# LOC_Os03g49580 (Eukaryotic peptide chain release factor subunit 1-2, putative, expressed) in Oryza sativa [Q75I90]

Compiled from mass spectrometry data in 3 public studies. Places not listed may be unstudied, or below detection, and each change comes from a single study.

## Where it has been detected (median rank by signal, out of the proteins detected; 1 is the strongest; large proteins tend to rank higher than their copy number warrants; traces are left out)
  leaf (Oryza sativa with Magnaporthe oryzae): #370 of 2300 (1 study)
  shoot: #920 of 4300 (1 study)
  shoot (Oryza sativa with Rhizoctonia solani): #1000 of 4300 (1 study)
  leaf: #1400 of 4500 (2 studies, 670 to 2200)

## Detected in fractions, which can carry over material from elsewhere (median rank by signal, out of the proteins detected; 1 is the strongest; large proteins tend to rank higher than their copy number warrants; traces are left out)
  shoot, extracellular vesicles: #920 of 3900 (1 study)
  shoot, extracellular vesicles (Oryza sativa with Rhizoctonia solani): #870 of 3300 (1 study)